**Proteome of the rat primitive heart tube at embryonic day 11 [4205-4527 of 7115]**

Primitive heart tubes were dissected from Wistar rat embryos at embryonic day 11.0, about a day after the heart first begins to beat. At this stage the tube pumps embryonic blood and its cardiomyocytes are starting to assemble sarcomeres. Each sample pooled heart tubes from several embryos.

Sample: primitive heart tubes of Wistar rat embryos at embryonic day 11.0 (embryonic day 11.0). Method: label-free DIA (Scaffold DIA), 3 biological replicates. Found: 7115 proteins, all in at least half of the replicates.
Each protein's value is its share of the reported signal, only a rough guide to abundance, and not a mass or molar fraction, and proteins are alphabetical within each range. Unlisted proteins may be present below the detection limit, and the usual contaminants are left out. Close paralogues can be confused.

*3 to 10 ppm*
• A0A0G2JXG5 – Uncharacterized protein
• A1bgl1 – Ig-like domain-containing protein
• AABR07026291.1 – Ac1288
• Abl2 – Tyrosine-protein kinase
• Acacb – Acetyl-CoA carboxylase
• Acad11 – Acyl-CoA dehydrogenase family member 11
• Acp2 – Lysosomal acid phosphatase
• Acss1 – Acetyl-coenzyme A synthetase
• Actr8 – Actin-related protein 8
• Aga – N(4)-(Beta-N-acetylglucosaminyl)-L-asparaginase
• Agpat3 – 1-acylglycerol-3-phosphate O-acyltransferase 3
• Ahdc1 – AT hook, DNA-binding motif,-containing 1
• Akap10 – A-kinase-anchoring protein 10
• Akap8l – A-kinase-anchoring protein 8-like
• Amfr – Autocrine motility factor receptor
• Ap1s2 – AP complex subunit sigma
• Apobec2 – Apolipoprotein B editing complex 2 (Predicted), isoform CRA_a
• Arfip2 – Arfaptin-2
• Arhgef25 – Rho guanine nucleotide exchange factor 25
• Arl10 – ADP-ribosylation factor-like 10
• Asmtl – Acetylserotonin O-methyltransferase-like
• Aspscr1 – ASPSCR1 tether for SLC2A4, UBX domain-containing
• Atg3 – Ubiquitin-like-conjugating enzyme ATG3
• Atr – Serine/threonine-protein kinase ATR
• Atxn7l3b – Ataxin 7-like 3B
• Bag5 – BAG family molecular chaperone regulator 5
• Bcl10 – B-cell lymphoma/leukemia 10
• Becn1 – Beclin-1
• Bles03 – UPF0696 protein C11orf68 homolog
• Bloc1s3 – Biogenesis of lysosome-related organelles complex 1 subunit 3
• Bloc1s4 – Biogenesis of lysosomal organelles complex 1 subunit 4
• Bpnt2 – Golgi-resident adenosine 3',5'-bisphosphate 3'-phosphatase
• Brap – BRCA1-associated protein
• Brd1 – Bromodomain containing 1 (Predicted)
• Bub1b – BUB1 mitotic checkpoint serine/threonine kinase B
• C8a – Complement C8 alpha chain
• C8b – Complement component C8 beta chain
• Cacna1c – Voltage-dependent L-type calcium channel subunit alpha-1C
• Cacnb2 – Voltage-dependent L-type calcium channel subunit beta-2
• Casq1 – Calsequestrin-1
• Ccdc102a – Coiled-coil domain-containing 102A
• Ccdc167 – Coiled-coil domain-containing protein 167
• Ccdc174 – Coiled-coil domain-containing protein 174
• Ccnk – Ccnk protein
• Cd276 – CD276 antigen
• Cd34 – CD34 antigen (Predicted)
• Cd99 – CD99 molecule (Xg blood group)
• Cdc20 – Cell division cycle protein 20 homolog
• Cdk13 – Cyclin-dependent kinase 13
• Cdk5rap2 – CDK5 regulatory subunit-associated protein 2
• Cdk7 – Cyclin-dependent kinase 7
• Cdyl – Chromodomain Y-like protein
• Celf2 – CUGBP Elav-like family member 2
• Cep120 – Centrosomal protein 120
• Cep41 – Centrosomal protein of 41 kDa
• Cep55 – Centrosomal protein of 55 kDa
• Cetn3 – Centrin 3
• Cfap300 – Cilia- and flagella-associated protein 300
• Chchd7 – Coiled-coil-helix-coiled-coil-helix domain-containing 7
• Chek2 – CHK2 checkpoint homolog (S. pombe), isoform CRA_a
• Chkb – Choline/ethanolamine kinase
• Chmp2b – Charged multivesicular body protein 2B
• Cmc2 – COX assembly mitochondrial protein
• Cnot7 – CCR4-NOT transcription complex subunit 7
• Cnot8 – Poly(A)-specific ribonuclease
• Coil – Coilin
• Col5a1 – Collagen alpha-1(V) chain
• Col6a1 – Collagen type VI alpha 1 chain
• Commd5 – COMM domain-containing protein 5
• Coq9 – Ubiquinone biosynthesis protein COQ9, mitochondrial
• Cpsf4 – Cleavage and polyadenylation specificity factor subunit 4
• Cwf19l2 – CWF19-like cell cycle control factor 2
• Cyb5r4 – Cytochrome b5 reductase 4
• Dck – Deoxycytidine kinase
• Dcp2 – mRNA-decapping enzyme 2-like
• Dctd – Deoxycytidylate deaminase
• Ddc – Aromatic-L-amino-acid decarboxylase
• Ddx52 – Probable ATP-dependent RNA helicase DDX52
• Dhrs1 – Dehydrogenase/reductase (SDR family) member 1
• Dhx35 – RNA helicase
• Diaph3 – Protein diaphanous homolog 3
• Dipk2a – Divergent protein kinase domain 2A
• Dnajb4 – DnaJ (Hsp40) homolog, subfamily B, member 4
• Dpp8 – Dipeptidylpeptidase 8
• Drosha – Drosha ribonuclease III
• Efr3a – EFR3 homolog A
• Eif2d – Eukaryotic translation initiation factor 2D
• Ell – Elongation factor for RNA polymerase II
• Elmo1 – Engulfment and cell motility 1
• Emc4 – ER membrane protein complex subunit 4
• Emc8 – ER membrane protein complex subunit 8
• Emsy – EMSY transcriptional repressor, BRCA2-interacting
• Engase – Mannosyl-glycoprotein endo-beta-N-acetylglucosaminidase
• Epdr1 – Mammalian ependymin-related protein 1
• Erap1 – Endoplasmic reticulum aminopeptidase 1
• Erf – Ets2 repressor factor
• Exoc1 – Exocyst complex component 1
• Exog – Endonuclease G-like 1 (Predicted), isoform CRA_d
• Fadd – FAS-associated death domain protein
• Fahd1 – Oxaloacetate tautomerase FAHD1, mitochondrial
• Fam162a – Protein FAM162A
• Fam92a – Family with sequence similarity 92 member A
• Fbln2 – Fibulin 2
• Fiz1 – FLT3-interacting zinc finger 1
• Fndc3a – Fibronectin type III domain containing 3a (Predicted), isoform CRA_a
• Fxn – Frataxin, mitochondrial
• Gkap1 – G kinase-anchoring protein 1
• Glb1 – Beta-galactosidase
• Gnaq – Guanine nucleotide-binding protein G(q) subunit alpha
• Gpat4 – 1-acylglycerol-3-phosphate O-acyltransferase 6 (Lysophosphatidic acid acyltransferase, zeta)
• Gprasp1 – G-protein coupled receptor-associated sorting protein 1
• Gstm2 – Glutathione S-transferase Mu 2
• Gusb – Beta-glucuronidase
• Hax1 – HCLS1-associated protein X-1
• Hectd4 – HECT domain E3 ubiquitin protein ligase 4
• Heph – Hephaestin
• Hira – Protein HIRA
• Hpdl – 4-hydroxyphenylpyruvate dioxygenase-like protein
• Hspa12a – Heat shock 70kDa protein 12A (Predicted), isoform CRA_a
• Iba57 – Iron-sulfur cluster assembly factor IBA57
• Igfbp7 – Insulin-like growth factor binding protein 7, isoform CRA_b
• Ilvbl – 2-hydroxyacyl-CoA lyase 2
• Ints2 – Integrator complex subunit 2
• Ipo13 – Importin-13
• Irs2 – Insulin receptor substrate 2
• Jag1 – Protein jagged-1
• Kansl3 – KAT8 regulatory NSL complex subunit 3
• Kat8 – Histone acetyltransferase KAT8
• Kif16b – Kinesin family member 16B
• Kifap3 – Kinesin-associated protein 3
• Klhl25 – Kelch-like protein 25
• Kti12 – Protein KTI12 homolog
• Lemd2 – LEM domain containing 2
• Limd2 – LIM domain-containing protein 2
• Lin28b – Lin-28 homolog B
• Lmf2 – Lipase maturation factor 2
• LOC100361087 – Carboxyl-terminal PDZ ligand of neuronal nitric oxide synthase protein
• M0R6W5 – Uncharacterized protein
• Maco1 – Macoilin
• Maged1 – Melanoma-associated antigen D1
• Map3k7 – Mitogen-activated protein kinase kinase kinase 7
• Mapk12 – Mitogen-activated protein kinase 12
• Mapk8 – Mitogen-activated protein kinase 8
• Mast4 – Non-specific serine/threonine protein kinase
• Mcl1 – Induced myeloid leukemia cell differentiation protein Mcl-1 homolog
• Mettl9 – Methyltransferase-like 9
• Mff – Mitochondrial fission factor
• Mlst8 – Target of rapamycin complex subunit LST8
• Mob2 – MOB kinase activator 2
• Mospd1 – Motile sperm domain-containing protein 1
• Mphosph8 – M-phase phosphoprotein 8
• Mpo – Myeloperoxidase
• Mpped2 – Metallophosphoesterase MPPED2
• Mrpl11 – Large ribosomal subunit protein uL11m
• Mrps17 – Mitochondrial ribosomal protein S17
• Msantd2 – Myb/SANT DNA-binding domain-containing 2
• Mt-nd5 – NADH-ubiquinone oxidoreductase chain 5
• Mthfs – 5-formyltetrahydrofolate cyclo-ligase
• Mtif2 – Mitochondrial translational initiation factor 2
• Mtmr9 – Myotubularin-related protein 9
• Mtss1 – MTSS I-BAR domain-containing 1
• Mybphl – Myosin-binding protein H-like
• Mycbp2 – RCR-type E3 ubiquitin transferase
• Mylk – Myosin light chain kinase, smooth muscle
• Nagk – N-acetyl-D-glucosamine kinase
• Nedd4l – HECT-type E3 ubiquitin transferase
• Nek7 – Serine/threonine-protein kinase Nek7
• Nelfcd – Negative elongation factor complex member C/D
• Neu1 – Sialidase-1
• Nfatc1 – Nuclear factor of-activated T-cells 1
• Nfrkb – Nuclear factor-related to kappa B-binding protein
• Nktr – Natural killer cell triggering receptor
• Nol12 – Nucleolar protein 12
• Nsl1 – NSL1 component of MIS12 kinetochore complex
• Nt5dc1 – 5'-nucleotidase domain containing 1 (Predicted), isoform CRA_a
• Nub1 – Negative regulator of ubiquitin-like proteins 1
• Nucks1 – Nuclear ubiquitous casein and cyclin-dependent kinase substrate 1
• Orc3 – Origin recognition complex subunit 3
• Ostf1 – Osteoclast-stimulating factor 1
• P3h2 – Prolyl 3-hydroxylase 2
• P3h4 – Endoplasmic reticulum protein SC65
• Pafah1b2 – Platelet-activating factor acetylhydrolase IB subunit alpha2
• Pctp – Phosphatidylcholine transfer protein
• Pdcd2l – Programmed cell death 2-like
• Pde6d – Retinal rod rhodopsin-sensitive cGMP 3',5'-cyclic phosphodiesterase subunit delta
• Pdp2 – [Pyruvate dehydrogenase [acetyl-transferring]]-phosphatase 2, mitochondrial
• Pgghg – Protein-glucosylgalactosylhydroxylysine glucosidase
• Pgm2l1 – Phosphoglucomutase 2-like 1
• Phf2 – PHD finger protein 2
• Pibf1 – Progesterone immunomodulatory-binding factor 1
• Pigk – GPI-anchor transamidase
• Pinx1 – PIN2/TERF1-interacting telomerase inhibitor 1
• Pip4k2a – Phosphatidylinositol 5-phosphate 4-kinase type-2 alpha
• Plbd2 – Putative phospholipase B-like 2
• Pml – PML nuclear body scaffold
• Pnpla6 – Patatin-like phospholipase domain-containing 6
• Polr2m – DNA-directed RNA polymerase II subunit GRINL1A
• Polr3k – DNA-directed RNA polymerase subunit
• Pon2 – Serum paraoxonase/arylesterase 2
• Ppbp – CXC chemokine RTCK1
• Ppcs – Phosphopantothenoylcysteine synthetase
• Ppfibp1 – PPFIA-binding protein 1
• Prcc – Papillary renal cell carcinoma (Translocation-associated) (Predicted)
• Prdm15 – PR/SET domain 15
• Prex1 – Phosphatidylinositol-3,4,5-trisphosphate-dependent Rac exchange factor 1
• Prkci – Protein kinase C iota type
• Prpf18 – Pre-mRNA-splicing factor 18
• Prr12 – Proline-rich 12
• Ptgr1 – Prostaglandin reductase 1
• Pura – Transcriptional activator protein Pur-alpha
• Pvr – PVR cell adhesion molecule
• Pwp1 – PWP1 homolog, endonuclein
• Pxn – Paxillin
• Q5RJT0 – Ashwin
• Rab2b – RAB2B, member RAS oncogene family
• Rab3d – GTP-binding protein Rab-3D
• Rad51 – DNA repair protein RAD51 homolog
• Rad51ap1 – RAD51-associated protein 1
• Ralbp1 – RalA-binding protein 1
• Ralgapa2 – Ral GTPase-activating protein subunit alpha-2
• Rb1cc1 – RB1-inducible coiled-coil 1
• Rbmx2 – RNA-binding motif protein, X-linked 2
• Rexo1 – RNA exonuclease 1 homolog
• Rfx1 – Regulatory factor X, 1 (Influences HLA class II expression) (Predicted)
• Rint1 – RAD50 interactor 1
• Rnaseh2a – Ribonuclease H2 subunit A
• Rnf14 – RBR-type E3 ubiquitin transferase
• Rnf25 – Ring finger protein 25
• Rnpc3 – RNA-binding region-containing protein 3
• Rpia – Ribose-5-phosphate isomerase
• Rpl27al7 – 60S ribosomal protein L27a
• Rps4y2 – 40S ribosomal protein S4
• Rragc – Ras-related GTP-binding protein
• Rrn3 – RRN3 homolog, RNA polymerase I transcription factor
• Rsbn1l – Round spermatid basic protein 1-like
• Rsrc1 – Serine/Arginine-related protein 53
• S100a9 – Protein S100-A9
• Scaf1 – Splicing factor, arginine/serine-rich 19
• Selenof – Selenoprotein F
• Selenot – Thioredoxin reductase-like selenoprotein T
• Septin10 – Septin-10
• Serpina3m – Serine protease inhibitor A3M
• Serpine2 – Glia-derived nexin
• Serpinf1 – Alpha-2 antiplasmin
• Setx – Senataxin
• Shroom2 – Protein Shroom2
• Sil1 – Nucleotide exchange factor SIL1
• Slc30a1 – Proton-coupled zinc antiporter SLC30A1
• Slc31a1 – High affinity copper uptake protein 1
• Smarcal1 – SWI/SNF-related matrix-associated actin-dependent regulator of chromatin subfamily A-like protein 1
• Smyd2 – N-lysine methyltransferase SMYD2
• Smyd4 – SET and MYND domain containing 4 (Predicted)
• Sp3 – Sp3 transcription factor
• Spry4 – Sprouty RTK signaling antagonist 4
• Spryd7 – SPRY domain-containing protein 7
• Srbd1 – S1 RNA-binding domain 1
• Srcap – Snf2-related CREBBP activator protein
• Ssh1 – Slingshot protein phosphatase 1
• Suv39h2 – Histone-lysine N-methyltransferase
• Svep1 – Sushi, von Willebrand factor type A, EGF and pentraxin domain-containing protein 1
• Tab2 – TGF-beta-activated kinase 1 and MAP3K7-binding protein 2
• Taf5 – TAF5 RNA polymerase II, TATA box binding protein (TBP)-associated factor (Predicted)
• Taf5l – TATA-box-binding protein-associated factor 5-like
• Tbp – TATA box binding protein, isoform CRA_a
• Tcaf1 – Similar to mKIAA0738 protein (Predicted), isoform CRA_a
• Terf2 – Telomeric repeat-binding factor
• Thada – THADA, armadillo repeat-containing
• Timm8a – Mitochondrial import inner membrane translocase subunit Tim8 A
• Tinagl1 – Tubulointerstitial nephritis antigen-like
• Tjap1 – Tight junction-associated protein 1
• Tmem106b – Transmembrane protein 106B
• Tmem230 – Transmembrane protein 230
• Tmem245 – Transmembrane protein 245
• Tmod2 – Tropomodulin-2
• Tnip1 – RCG35421, isoform CRA_b
• Toe1 – Target of EGR1, exonuclease
• Tollip – Toll-interacting protein
• Tppp3 – Tubulin polymerization-promoting protein family member 3
• Trappc10 – Trafficking protein particle complex subunit 10
• Trappc3 – Trafficking protein particle complex subunit 3
• Trim3 – Tripartite motif-containing protein 3
• Trim47 – Similar to Tripartite motif protein 47
• Trim59 – Tripartite motif-containing protein 59
• Tsc1 – Hamartin
• Tspan14 – Tetraspanin
• Tssc4 – U5 small nuclear ribonucleoprotein TSSC4
• Ttc3 – E3 ubiquitin-protein ligase TTC3
• Ttk – Ttk protein kinase
• Tusc3 – Tumor suppressor candidate 3
• Tvp23b – Golgi apparatus membrane protein TVP23 homolog
• Txnrd2 – Thioredoxin reductase 2, mitochondrial
• Tyw5 – tRNA-yW synthesizing protein 5
• Ubap1 – Ubiquitin-associated protein 1
• Ube2a – Ubiquitin-conjugating enzyme E2A
• Ubxn4 – UBX domain-containing protein 4
• Uhrf1bp1 – UHRF1-binding protein 1
• Uqcc1 – RCG37273, isoform CRA_a
• Usp1 – Ubiquitin carboxyl-terminal hydrolase 1
• Utp3 – Something about silencing protein 10
• Vav2 – Vav guanine nucleotide exchange factor 2
• Vps41 – Vacuolar protein sorting-associated protein 41 homolog
• Vps53 – Vacuolar protein sorting-associated protein 53 homolog
• Vps72 – Transcription factor-like 1
• Wdr47 – WD repeat domain 47
• Wdr55 – WD repeat-containing protein 55
• Wdr7 – WD repeat-containing protein 7
• Wnt5a – Protein Wnt-5a
• Wwc2 – Similar to BH3-only member B protein (Predicted)
• Yipf4 – Protein YIPF4
• Zc3hav1 – Zinc finger CCCH-type antiviral protein 1
• Zdbf2 – Zinc finger, DBF-type-containing 2
• Zeb1 – Zinc finger E-box-binding homeobox 1
• Zfand3 – AN1-type zinc finger protein 3
• Zfp106 – Zinc finger protein 106
• Zfp219 – Zinc finger protein 219
• Zfp36l1 – mRNA decay activator protein ZFP36L1
• Zfp532 – Zinc finger protein 532
• Zfp608 – Zinc finger protein 608
• Zfp668 – Zinc finger protein 668
• Zfp91 – Zinc finger protein 91
• Zfpm1 – Zinc finger protein, multitype 1
• Zgpat – Zinc finger CCCH-type with G patch domain-containing protein
• Znf22 – Zinc finger protein 22